# Five-strain Bifidobacterium–Roseburia gut consortium: human milk oligosaccharides plus fiber versus oligosaccharides alone

A defined community of two bifidobacteria and three Roseburia species was grown in YCFA medium with human milk oligosaccharides (enriched in 2′-fucosyllactose), either alone or together with plant fiber made of arabinoxylan and locust bean gum mannan. Bifidobacterium longum subsp. infantis is specialised for milk oligosaccharides, whereas Roseburia species degrade plant hemicelluloses such as xylans and mannans. Proteins from the whole community were measured together.

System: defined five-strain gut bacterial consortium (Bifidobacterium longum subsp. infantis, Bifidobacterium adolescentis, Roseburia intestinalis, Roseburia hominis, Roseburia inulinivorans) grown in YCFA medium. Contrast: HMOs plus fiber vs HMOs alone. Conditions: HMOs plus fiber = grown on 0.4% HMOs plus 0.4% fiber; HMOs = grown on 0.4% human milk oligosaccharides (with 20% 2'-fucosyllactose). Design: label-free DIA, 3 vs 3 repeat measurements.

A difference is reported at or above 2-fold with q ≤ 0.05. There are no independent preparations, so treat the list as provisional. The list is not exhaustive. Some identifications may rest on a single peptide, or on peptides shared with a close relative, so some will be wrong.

Of 4947 proteins tested, 59 were higher and 12 lower in “HMOs plus fiber” than in “HMOs”.

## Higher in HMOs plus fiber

| gene | name | organism | factor | replicates agreeing |
| --- | --- | --- | --- | --- |
| msmE | ABC transporter, solute-binding protein | Roseburia intestinalis | 38x | 3/3 |
| Blon_2458 | Extracellular solute-binding protein, family 1 | Bifidobacterium longum | 37x | 3/3 |
| RIL182_01099 | 4-O-beta-D-mannosyl-D-glucose phosphorylase | Roseburia intestinalis | 24x | 3/3 |
| RIL182_01100 | Beta-1,4-mannooligosaccharide phosphorylase | Roseburia intestinalis | 22x | 3/3 |
| RHOM_03180 | Extracellular solute-binding protein | Roseburia hominis | 19x | 3/3 |
| tal | Probable transaldolase | Roseburia hominis | 18x | 3/3 |
| RHOM_06020 | L-ribulokinase (Putative) | Roseburia hominis | 18x | 3/3 |
| RHOM_03560 | ABC transporter | Roseburia hominis | 14x | 3/3 |
| araA | L-arabinose isomerase | Roseburia hominis | 14x | 3/3 |
| RHOM_03555 | LacI family transcriptional regulator | Roseburia hominis | 13x | 3/3 |
| RHOM_06040 | Transketolase domain protein | Roseburia hominis | 13x | 3/3 |
| RIL182_01182 | ABC transporter, solute-binding protein | Roseburia intestinalis | 8.1x | 3/3 |
| RIL182_04007 | ABC transporter, solute-binding protein | Roseburia intestinalis | 6.9x | 3/3 |
| RIL182_01477 | ABC transporter, solute-binding protein | Roseburia intestinalis | 5.9x | 3/3 |
| RIL182_01480 | Beta-1,4-mannooligosaccharide phosphorylase | Roseburia intestinalis | 4.8x | 3/3 |
| sulP | C4-dicarboxylic acid transporter DauA | Roseburia intestinalis | 4.5x | 3/3 |
| sucP | Sucrose phosphorylase | Bifidobacterium adolescentis | 4.3x | 3/3 |
| msmE | Sugar binding protein of ABC transporter system | Bifidobacterium adolescentis | 4x | 3/3 |
| sacC | Glycosyl hydrolase family 32 | Roseburia intestinalis | 3.8x | 3/3 |
| RIL182_00184 | Uncharacterized protein | Roseburia intestinalis | 3.6x | 3/3 |
| fucK | L-fuculokinase | Roseburia intestinalis | 3.3x | 3/3 |
| agaSK_3 | Alpha-galactosidase | Roseburia intestinalis | 2.9x | 3/3 |
| malL_3 | Oligo-1,6-glucosidase | Roseburia intestinalis | 2.8x | 3/3 |
| dxs_2 | 1-deoxy-D-xylulose-5-phosphate synthase | Roseburia intestinalis | 2.8x | 3/3 |
| ccpA_8 | Catabolite control protein A | Roseburia intestinalis | 2.7x | 3/3 |
| scrK | Fructokinase | Roseburia intestinalis | 2.7x | 3/3 |
| fsa | Probable transaldolase | Roseburia intestinalis | 2.6x | 3/3 |
| ssbA | Single-strand binding family protein | Roseburia intestinalis | 2.6x | 3/3 |
| RHOM_05845 | L-fucose isomerase-like protein | Roseburia hominis | 2.6x | 3/3 |
| ribH | 6,7-dimethyl-8-ribityllumazine synthase | Roseburia intestinalis | 2.5x | 3/3 |
| RHOM_11475 | LacI family transcriptional regulator | Roseburia hominis | 2.5x | 3/3 |
| xylB | Xylulose kinase | Roseburia intestinalis | 2.5x | 3/3 |
| RIL182_03086 | UPF0237 protein RIL182_03086 | Roseburia intestinalis | 2.4x | 3/3 |
| RIL182_01264 | DUF4867 domain-containing protein | Roseburia intestinalis | 2.4x | 3/3 |
| tkt | Transketolase | Roseburia intestinalis | 2.4x | 3/3 |
| RHOM_16010 | Transcription repressor of fructose operon FruR | Roseburia hominis | 2.3x | 3/3 |
| RHOM_11480 | Alpha-galactosidase | Roseburia hominis | 2.3x | 3/3 |
| RIL182_01265 | L-fucose isomerase C-terminal domain-containing protein | Roseburia intestinalis | 2.3x | 3/3 |
| oppF_3 | ABC transporter, ATP-binding protein | Roseburia intestinalis | 2.3x | 3/3 |
| RHOM_11485 | Phosphoglucomutase | Roseburia hominis | 2.2x | 3/3 |
| RHOM_16000 | PTS system, fructose-specific, IIABC component | Roseburia hominis | 2.2x | 3/3 |
| dppE | ABC transporter, substrate-binding protein, family 5 | Roseburia intestinalis | 2.2x | 3/3 |
| agaSK_1 | Alpha-galactosidase | Roseburia intestinalis | 2.1x | 3/3 |
| RIL182_01540 | ABC transporter ATP-binding protein | Roseburia intestinalis | 2.1x | 3/3 |
| ROSEINA2194_01484 | Phosphoglucomutase | Roseburia inulinivorans | 2.1x | 3/3 |
| purR_2 | HTH-type transcriptional repressor PurR | Roseburia intestinalis | 2x | 3/3 |
| Blon_2460 | alpha-galactosidase | Bifidobacterium longum | 2x | 3/3 |

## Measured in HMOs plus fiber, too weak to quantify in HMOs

| symbol | name | replicates detected |
| --- | --- | --- |
| RHOM_11445 | 4-O-beta-D-mannosyl-D-glucose phosphorylase | 3/3 |
| RIL182_01469 | ABC transporter, solute-binding protein | 3/3 |
| RHOM_11440 | Glycosidase related protein | 3/3 |
| axe2 | Acetylxylan esterase | 3/3 |
| manA | Mannan endo-1,4-beta-mannosidase | 3/3 |
| RHOM_03195 | non-reducing end alpha-L-arabinofuranosidase | 3/3 |
| xpkA | Probable phosphoketolase | 3/3 |
| RIL182_00324 | Radical SAM domain protein | 3/3 |
| RIL182_01185 | Glycosyl hydrolase family 8 | 3/3 |
| RIL182_02242 | Major capsid protein | 3/3 |
| RHOM_06055 | Aldose 1-epimerase | 3/3 |
| RHOM_11450 | Cellobiose 2-epimerase | 3/3 |

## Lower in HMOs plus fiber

| gene name | protein name | factor | replicates agreeing |
| --- | --- | --- | --- |
| BAD_0566 | ESAT-6-like protein | 5.4x | 2/2 |
| Blon_0197 | Amino acid ABC transporter substrate-binding protein | 4.5x | 3/3 |
| Blon_0196 | Iron permease FTR1 | 4.2x | 3/3 |
| Blon_0200 | ABC3 transporter permease C-terminal domain-containing protein | 2.8x | 3/3 |
| Blon_0201 | ABC transporter related | 2.7x | 3/3 |
| BAD_0201 | DUF4037 domain-containing protein | 2.6x | 3/3 |
| Blon_1614 | ABC3 transporter permease C-terminal domain-containing protein | 2.5x | 3/3 |
| Blon_0199 | ABC transporter permease | 2.5x | 3/3 |
| Blon_0198 | Narrowly conserved hypothetical membrane protein | 2.4x | 3/3 |
| Blon_2450 | Uncharacterized protein | 2.1x | 3/3 |
| Blon_1011 | Extracellular solute-binding protein, family 3 | 2.1x | 3/3 |
| lemA | LemA-like protein | 2x | 3/3 |

The proteins that rise with added fiber are mainly Roseburia enzymes and transporters for mannan and arabinoxylan use, including mannooligosaccharide and 4-O-β-mannosyl-glucose phosphorylases, mannan endo-1,4-β-mannosidase, acetylxylan esterase, arabinofuranosidase, L-arabinose isomerase and L-ribulokinase, along with sugar-binding transporter subunits. The decreases include a Bifidobacterium longum cluster of neighbouring iron and ABC transport genes. In a mixed culture such changes combine gene regulation with shifts in the proportions of the species.